**I79_013558, Solute carrier family 12 member 1, Cricetulus griseus**

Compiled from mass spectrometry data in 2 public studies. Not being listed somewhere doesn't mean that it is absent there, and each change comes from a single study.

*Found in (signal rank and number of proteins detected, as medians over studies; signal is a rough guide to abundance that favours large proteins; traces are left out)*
CHO-K1 cells	#2000 of 5000 (2 studies, 1900 to 2000)
CHO-K1GS cells	#3300 of 4700 (1 study)

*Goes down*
stationary phase (168 h) vs exponential growth phase (96 h) — non-antibody-producing CHO-K1GS cells grown in shake-flask culture — 1.8-fold (n=4)